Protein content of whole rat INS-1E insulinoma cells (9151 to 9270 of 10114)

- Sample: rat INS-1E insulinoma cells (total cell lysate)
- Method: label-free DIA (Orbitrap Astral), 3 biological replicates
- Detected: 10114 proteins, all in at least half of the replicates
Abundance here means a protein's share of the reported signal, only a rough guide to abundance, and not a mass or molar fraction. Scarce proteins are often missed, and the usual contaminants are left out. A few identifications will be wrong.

{"gene": "Gabbr1", "protein_id": "Q9Z0U4", "protein": "Gamma-aminobutyric acid type B receptor subunit 1", "amount (ppm)": 0.57, "seen_in": "3/3"}
{"gene": "Rnf7", "protein_id": "D3Z8P1", "protein": "cullin-RING-type E3 NEDD8 transferase", "amount (ppm)": 0.57, "seen_in": "3/3"}
{"gene": "Xpa", "protein_id": "A0A8I6G6T5", "protein": "XPA, DNA damage recognition and repair factor", "amount (ppm)": 0.57, "seen_in": "3/3"}
{"gene": "Icam5", "protein_id": "A6JNN4", "protein": "Intercellular adhesion molecule 5", "amount (ppm)": 0.57, "seen_in": "3/3"}
{"gene": "Fan1", "protein_id": "D3ZVU2", "protein": "Fanconi-associated nuclease", "amount (ppm)": 0.57, "seen_in": "3/3"}
{"gene": "Bicdl1", "protein_id": "A0A0G2KAQ3", "protein": "BICD family like cargo adaptor 1", "amount (ppm)": 0.57, "seen_in": "3/3"}
{"gene": "Q6AY72", "protein_id": "Q6AY72", "protein": "UPF0449 protein C19orf25 homolog", "amount (ppm)": 0.57, "seen_in": "3/3"}
{"gene": "Foxn2", "protein_id": "F1LZM0", "protein": "Forkhead box N2", "amount (ppm)": 0.57, "seen_in": "3/3"}
{"gene": "Nrsn2", "protein_id": "A0ABZ3NNL1", "protein": "Transcription factor SOX", "amount (ppm)": 0.57, "seen_in": "3/3"}
{"gene": "Zfp84", "protein_id": "D3ZD53", "protein": "Zinc finger protein 84", "amount (ppm)": 0.57, "seen_in": "3/3"}
{"gene": "Slc20a1", "protein_id": "Q9JJP0", "protein": "Sodium-dependent phosphate transporter 1", "amount (ppm)": 0.57, "seen_in": "3/3"}
{"gene": "Mt3", "protein_id": "P37361", "protein": "Metallothionein-3", "amount (ppm)": 0.57, "seen_in": "3/3"}
{"gene": "Wdr73", "protein_id": "F7EST6", "protein": "WD repeat domain 73", "amount (ppm)": 0.57, "seen_in": "3/3"}
{"gene": "Tcf19", "protein_id": "Q566R6", "protein": "Transcription factor 19", "amount (ppm)": 0.57, "seen_in": "3/3"}
{"gene": "Rgs17", "protein_id": "F1M0G0", "protein": "Regulator of G-protein signaling 17", "amount (ppm)": 0.57, "seen_in": "3/3"}
{"gene": "Ikzf2", "protein_id": "A0ABK0LIN9", "protein": "IKAROS family zinc finger 2", "amount (ppm)": 0.56, "seen_in": "3/3"}
{"gene": "Atg4a", "protein_id": "A0A8I6A6C4", "protein": "Cysteine protease", "amount (ppm)": 0.56, "seen_in": "3/3"}
{"gene": "Ap1ar", "protein_id": "A0A8I6A5I3", "protein": "Adaptor-related protein complex 1 associated regulatory protein", "amount (ppm)": 0.56, "seen_in": "3/3"}
{"gene": "Zfp51", "protein_id": "A0ABK0L935", "protein": "Zinc finger protein 51", "amount (ppm)": 0.56, "seen_in": "3/3"}
{"gene": "Moxd1", "protein_id": "A0ABK0LIP5", "protein": "Monooxygenase, DBH-like 1", "amount (ppm)": 0.56, "seen_in": "3/3"}
{"gene": "Zfhx2", "protein_id": "D3ZF41", "protein": "Zinc finger homeobox 2", "amount (ppm)": 0.56, "seen_in": "3/3"}
{"gene": "Six4", "protein_id": "A0ABK0L5T9", "protein": "SIX homeobox 4", "amount (ppm)": 0.56, "seen_in": "3/3"}
{"gene": "Gpr137b", "protein_id": "D3ZK26", "protein": "G protein-coupled receptor 137B", "amount (ppm)": 0.56, "seen_in": "3/3"}
{"gene": "Pigp", "protein_id": "A0A0G2K579", "protein": "Phosphatidylinositol glycan anchor biosynthesis, class P", "amount (ppm)": 0.56, "seen_in": "3/3"}
{"gene": "Lnx2", "protein_id": "D3ZRH6", "protein": "Ligand of Numb protein X 2", "amount (ppm)": 0.56, "seen_in": "3/3"}
{"gene": "Etfrf1", "protein_id": "D4AD58", "protein": "Electron transfer flavoprotein regulatory factor 1", "amount (ppm)": 0.56, "seen_in": "3/3"}
{"gene": "Rtl5", "protein_id": "A0A8I6A865", "protein": "Retrotransposon Gag like 5", "amount (ppm)": 0.56, "seen_in": "3/3"}
{"gene": "St8sia2", "protein_id": "Q07977", "protein": "Alpha-2,8-sialyltransferase 8B", "amount (ppm)": 0.55, "seen_in": "3/3"}
{"gene": "Gng10", "protein_id": "Q3KRE3", "protein": "Guanine nucleotide-binding protein subunit gamma", "amount (ppm)": 0.55, "seen_in": "3/3"}
{"gene": "A0ABK0M5Q1", "protein_id": "A0ABK0M5Q1", "protein": "Lamina-associated polypeptide 2 alpha C-terminal domain-containing protein", "amount (ppm)": 0.55, "seen_in": "3/3"}
{"gene": "Rbm41", "protein_id": "D3ZTA4", "protein": "RNA-binding protein 41", "amount (ppm)": 0.55, "seen_in": "3/3"}
{"gene": "Leprot", "protein_id": "Q9JLS8", "protein": "Leptin receptor gene-related protein", "amount (ppm)": 0.55, "seen_in": "3/3"}
{"gene": "Zfp703", "protein_id": "D4ABF5", "protein": "Zinc finger protein 703", "amount (ppm)": 0.55, "seen_in": "3/3"}
{"gene": "Mettl21a", "protein_id": "D4A8Z5", "protein": "Protein N-lysine methyltransferase METTL21A", "amount (ppm)": 0.55, "seen_in": "3/3"}
{"gene": "Dtl", "protein_id": "D3ZER4", "protein": "Denticleless E3 ubiquitin protein ligase homolog", "amount (ppm)": 0.54, "seen_in": "3/3"}
{"gene": "Aloxe3", "protein_id": "D3ZKX9", "protein": "Hydroperoxide isomerase ALOXE3", "amount (ppm)": 0.54, "seen_in": "3/3"}
{"gene": "Rgs3", "protein_id": "A0A8I5ZT37", "protein": "Regulator of G-protein signaling 3", "amount (ppm)": 0.54, "seen_in": "3/3"}
{"gene": "Setd4", "protein_id": "B0BN36", "protein": "SET domain-containing protein 4", "amount (ppm)": 0.54, "seen_in": "2/3"}
{"gene": "Fastk", "protein_id": "A0A8I6AQA7", "protein": "Fas-activated serine/threonine kinase", "amount (ppm)": 0.54, "seen_in": "3/3"}
{"gene": "Cxcl12", "protein_id": "Q80YV8", "protein": "Stromal cell-derived factor 1", "amount (ppm)": 0.54, "seen_in": "3/3"}
{"gene": "Kcnj2", "protein_id": "Q64273", "protein": "Inward rectifier potassium channel 2", "amount (ppm)": 0.54, "seen_in": "3/3"}
{"gene": "Adamts3", "protein_id": "D4AD55", "protein": "ADAM metallopeptidase with thrombospondin type 1, motif 3", "amount (ppm)": 0.54, "seen_in": "3/3"}
{"gene": "Crp", "protein_id": "P48199", "protein": "C-reactive protein", "amount (ppm)": 0.54, "seen_in": "2/3"}
{"gene": "Ttll7", "protein_id": "D4ACG4", "protein": "Tubulin tyrosine ligase like 7", "amount (ppm)": 0.54, "seen_in": "3/3"}
{"gene": "Mtf1", "protein_id": "A0ABK0LQ90", "protein": "Metal-regulatory transcription factor 1", "amount (ppm)": 0.54, "seen_in": "3/3"}
{"gene": "Zdhhc23", "protein_id": "Q76IC6", "protein": "Palmitoyltransferase ZDHHC23", "amount (ppm)": 0.53, "seen_in": "3/3"}
{"gene": "Abcb1b", "protein_id": "G3V9J6", "protein": "P-type phospholipid transporter", "amount (ppm)": 0.53, "seen_in": "3/3"}
{"gene": "Stxbp4", "protein_id": "A0ABK0LQX1", "protein": "Syntaxin binding protein 4", "amount (ppm)": 0.53, "seen_in": "3/3"}
{"gene": "Tm2d2", "protein_id": "Q566R2", "protein": "TM2 domain-containing protein 2", "amount (ppm)": 0.53, "seen_in": "3/3"}
{"gene": "Hoxb13", "protein_id": "D3ZWL5", "protein": "Homeo box B13", "amount (ppm)": 0.53, "seen_in": "3/3"}
{"gene": "Tube1", "protein_id": "D3ZRL5", "protein": "Tubulin, epsilon 1", "amount (ppm)": 0.53, "seen_in": "3/3"}
{"gene": "Crot", "protein_id": "P11466", "protein": "Peroxisomal carnitine O-octanoyltransferase", "amount (ppm)": 0.53, "seen_in": "3/3"}
{"gene": "Elmod3", "protein_id": "A0A0G2KBB8", "protein": "ELMO domain containing 3", "amount (ppm)": 0.53, "seen_in": "2/3"}
{"gene": "Elf1", "protein_id": "A0ABZ3NN45", "protein": "E74 like ETS transcription factor 1", "amount (ppm)": 0.53, "seen_in": "3/3"}
{"gene": "Tfe3", "protein_id": "A0A8I5ZU56", "protein": "Transcription factor binding to IGHM enhancer 3", "amount (ppm)": 0.52, "seen_in": "3/3"}
{"gene": "Polq", "protein_id": "D4A628", "protein": "DNA polymerase theta", "amount (ppm)": 0.52, "seen_in": "3/3"}
{"gene": "Zswim6", "protein_id": "F1M5P6", "protein": "Zinc finger, SWIM-type containing 6", "amount (ppm)": 0.52, "seen_in": "3/3"}
{"gene": "Nfib", "protein_id": "O70186", "protein": "Nuclear factor 1", "amount (ppm)": 0.52, "seen_in": "3/3"}
{"gene": "Bmp2", "protein_id": "P49001", "protein": "Bone morphogenetic protein 2", "amount (ppm)": 0.52, "seen_in": "3/3"}
{"gene": "Kmt2e", "protein_id": "A0A0G2JWF0", "protein": "Lysine methyltransferase 2E", "amount (ppm)": 0.52, "seen_in": "3/3"}
{"gene": "Zfp157", "protein_id": "A0A8I6AIG3", "protein": "Zinc finger protein 157", "amount (ppm)": 0.52, "seen_in": "2/3"}
{"gene": "Poc5", "protein_id": "Q4V891", "protein": "Centrosomal protein POC5", "amount (ppm)": 0.52, "seen_in": "3/3"}
{"gene": "Car15", "protein_id": "D3ZBQ6", "protein": "carbonic anhydrase", "amount (ppm)": 0.52, "seen_in": "3/3"}
{"gene": "Mfap3", "protein_id": "Q6AYF7", "protein": "Microfibril-associated glycoprotein 3", "amount (ppm)": 0.52, "seen_in": "3/3"}
{"gene": "Fndc10", "protein_id": "D4A2Q0", "protein": "Fibronectin type III domain-containing protein 10", "amount (ppm)": 0.52, "seen_in": "3/3"}
{"gene": "Cmtr2", "protein_id": "D3Z980", "protein": "Cap-specific mRNA (nucleoside-2'-O-)-methyltransferase 2", "amount (ppm)": 0.51, "seen_in": "3/3"}
{"gene": "Pde7b", "protein_id": "Q8VIE4", "protein": "Phosphodiesterase", "amount (ppm)": 0.51, "seen_in": "3/3"}
{"gene": "Chsy1", "protein_id": "D3ZRM3", "protein": "Hexosyltransferase", "amount (ppm)": 0.51, "seen_in": "3/3"}
{"gene": "Prr11", "protein_id": "A0A8I6GJX6", "protein": "Proline rich 11", "amount (ppm)": 0.51, "seen_in": "3/3"}
{"gene": "Zbtb9", "protein_id": "Q6MGD2", "protein": "Zinc finger and BTB domain containing 9", "amount (ppm)": 0.51, "seen_in": "3/3"}
{"gene": "Lrrtm1", "protein_id": "D4A6D8", "protein": "Leucine-rich repeat transmembrane neuronal protein 1", "amount (ppm)": 0.51, "seen_in": "3/3"}
{"gene": "Siah2", "protein_id": "Q8R4T2", "protein": "E3 ubiquitin-protein ligase SIAH2", "amount (ppm)": 0.51, "seen_in": "3/3"}
{"gene": "Zbtb24", "protein_id": "Q3B725", "protein": "Zinc finger and BTB domain-containing protein 24", "amount (ppm)": 0.51, "seen_in": "3/3"}
{"gene": "En1", "protein_id": "A0A0G2JT82", "protein": "Homeobox protein engrailed-like", "amount (ppm)": 0.51, "seen_in": "3/3"}
{"gene": "Plppr3", "protein_id": "Q7TMB0", "protein": "Phospholipid phosphatase-related protein type 3", "amount (ppm)": 0.51, "seen_in": "3/3"}
{"gene": "Tmem260", "protein_id": "A0A8I5ZWL8", "protein": "Transmembrane protein 260", "amount (ppm)": 0.5, "seen_in": "2/3"}
{"gene": "Mcm8", "protein_id": "D3ZVK1", "protein": "DNA helicase MCM8", "amount (ppm)": 0.5, "seen_in": "3/3"}
{"gene": "Chchd1", "protein_id": "A6KKP9", "protein": "Coiled-coil-helix-coiled-coil-helix domain containing 1", "amount (ppm)": 0.5, "seen_in": "3/3"}
{"gene": "LOC120097510", "protein_id": "A0ABK0LHU6", "protein": "Spindlin-1-like", "amount (ppm)": 0.5, "seen_in": "3/3"}
{"gene": "Spred1", "protein_id": "A6HP93", "protein": "Sprouty-related protein with EVH-1 domain 1", "amount (ppm)": 0.5, "seen_in": "3/3"}
{"gene": "Raver2", "protein_id": "D3ZD78", "protein": "Ribonucleoprotein, PTB-binding 2", "amount (ppm)": 0.5, "seen_in": "3/3"}
{"gene": "Sirt4", "protein_id": "A0A0G2K6D8", "protein": "NAD-dependent protein lipoamidase sirtuin-4, mitochondrial", "amount (ppm)": 0.5, "seen_in": "3/3"}
{"gene": "Zfp770", "protein_id": "F1M076", "protein": "Zinc finger protein 770", "amount (ppm)": 0.5, "seen_in": "2/3"}
{"gene": "LOC102547287", "protein_id": "F1LYK4", "protein": "Zinc finger protein 728-like", "amount (ppm)": 0.5, "seen_in": "3/3"}
{"gene": "Krba1", "protein_id": "A0ABK0L7E3", "protein": "KRAB-A domain containing 1", "amount (ppm)": 0.5, "seen_in": "3/3"}
{"gene": "Pde4b", "protein_id": "P14646", "protein": "3',5'-cyclic-AMP phosphodiesterase 4B", "amount (ppm)": 0.5, "seen_in": "3/3"}
{"gene": "Pnck", "protein_id": "O70150", "protein": "Calcium/calmodulin-dependent protein kinase type 1B", "amount (ppm)": 0.5, "seen_in": "3/3"}
{"gene": "Mfsd2a", "protein_id": "B1WBW6", "protein": "MFSD2 lysolipid transporter A, lysophospholipid", "amount (ppm)": 0.5, "seen_in": "3/3"}
{"gene": "Dram2", "protein_id": "Q5BK09", "protein": "DNA damage-regulated autophagy modulator protein 2", "amount (ppm)": 0.49, "seen_in": "3/3"}
{"gene": "Brd10", "protein_id": "F1LRC7", "protein": "Bromodomain containing 10", "amount (ppm)": 0.49, "seen_in": "3/3"}
{"gene": "Slc9a9", "protein_id": "D4A7H1", "protein": "Sodium/hydrogen exchanger 9", "amount (ppm)": 0.49, "seen_in": "3/3"}
{"gene": "Ttbk2", "protein_id": "A0A8I6AER0", "protein": "non-specific serine/threonine protein kinase", "amount (ppm)": 0.49, "seen_in": "3/3"}
{"gene": "Dsel", "protein_id": "D3ZYE3", "protein": "Dermatan sulfate epimerase-like", "amount (ppm)": 0.49, "seen_in": "3/3"}
{"gene": "Plppr5", "protein_id": "A0A8I5ZQK9", "protein": "Phospholipid phosphatase-related protein type 5", "amount (ppm)": 0.49, "seen_in": "3/3"}
{"gene": "Sema3c", "protein_id": "F7FHT4", "protein": "Semaphorin-3C", "amount (ppm)": 0.49, "seen_in": "3/3"}
{"gene": "Gpatch2", "protein_id": "A0ABK0L7P0", "protein": "G patch domain containing 2", "amount (ppm)": 0.49, "seen_in": "3/3"}
{"gene": "Thra", "protein_id": "P63059", "protein": "Thyroid hormone receptor alpha", "amount (ppm)": 0.49, "seen_in": "3/3"}
{"gene": "Fbxw7", "protein_id": "D3Z902", "protein": "F-box/WD repeat-containing protein 7", "amount (ppm)": 0.49, "seen_in": "3/3"}
{"gene": "Pomp", "protein_id": "M0RBE4", "protein": "Proteasome maturation protein", "amount (ppm)": 0.49, "seen_in": "3/3"}
{"gene": "Gmnn", "protein_id": "D3ZWJ0", "protein": "Geminin, DNA replication inhibitor", "amount (ppm)": 0.49, "seen_in": "3/3"}
{"gene": "Serpine2", "protein_id": "A0A0G2K2I7", "protein": "Glia-derived nexin", "amount (ppm)": 0.49, "seen_in": "3/3"}
{"gene": "Zbtb22", "protein_id": "Q6MGC7", "protein": "Zinc finger and BTB domain-containing protein 22", "amount (ppm)": 0.48, "seen_in": "3/3"}
{"gene": "Cspg5", "protein_id": "Q9ERQ6", "protein": "Chondroitin sulfate proteoglycan 5", "amount (ppm)": 0.48, "seen_in": "3/3"}
{"gene": "Atg4d", "protein_id": "M0R5T6", "protein": "Cysteine protease", "amount (ppm)": 0.48, "seen_in": "3/3"}
{"gene": "Zscan30", "protein_id": "A0A8I6AI83", "protein": "Zinc finger and SCAN domain containing 30", "amount (ppm)": 0.48, "seen_in": "2/3"}
{"gene": "Rdh10", "protein_id": "Q80ZF7", "protein": "Retinol dehydrogenase 10", "amount (ppm)": 0.48, "seen_in": "3/3"}
{"gene": "Itga5", "protein_id": "A0A0G2K1E2", "protein": "Integrin subunit alpha 5", "amount (ppm)": 0.48, "seen_in": "3/3"}
{"gene": "Zbtb49", "protein_id": "A0ABK0LVM7", "protein": "Zinc finger and BTB domain containing 49", "amount (ppm)": 0.48, "seen_in": "3/3"}
{"gene": "Znf354a", "protein_id": "Q02975", "protein": "Zinc finger protein 354A", "amount (ppm)": 0.48, "seen_in": "3/3"}
{"gene": "Myo1a", "protein_id": "F1LV10", "protein": "Unconventional myosin-Ia", "amount (ppm)": 0.48, "seen_in": "3/3"}
{"gene": "Ube2j2", "protein_id": "A0A0G2K8C5", "protein": "Ubiquitin-conjugating enzyme E2 J2", "amount (ppm)": 0.48, "seen_in": "3/3"}
{"gene": "Mkrn3", "protein_id": "D3ZY41", "protein": "RING-type E3 ubiquitin transferase", "amount (ppm)": 0.48, "seen_in": "3/3"}
{"gene": "Ppp1r16a", "protein_id": "D3ZVR8", "protein": "Protein phosphatase 1 regulatory inhibitor subunit 16B", "amount (ppm)": 0.48, "seen_in": "3/3"}
{"gene": "Zfp867", "protein_id": "F1LSH5", "protein": "Zinc finger protein 791", "amount (ppm)": 0.48, "seen_in": "3/3"}
{"gene": "Bcdin3d", "protein_id": "D4ABH7", "protein": "RNA 5'-monophosphate methyltransferase", "amount (ppm)": 0.48, "seen_in": "3/3"}
{"gene": "Cdca3", "protein_id": "Q68FW2", "protein": "Cell division cycle-associated protein 3", "amount (ppm)": 0.47, "seen_in": "3/3"}
{"gene": "Alkbh1", "protein_id": "D3Z8W2", "protein": "Nucleic acid dioxygenase ALKBH1", "amount (ppm)": 0.47, "seen_in": "3/3"}
{"gene": "Tmem39a", "protein_id": "Q5U2V9", "protein": "Transmembrane protein 39A", "amount (ppm)": 0.47, "seen_in": "3/3"}
{"gene": "Tmem18", "protein_id": "Q6DGF8", "protein": "Transmembrane protein 18", "amount (ppm)": 0.47, "seen_in": "3/3"}
{"gene": "Olfml1", "protein_id": "Q66H86", "protein": "Olfactomedin-like protein 1", "amount (ppm)": 0.47, "seen_in": "3/3"}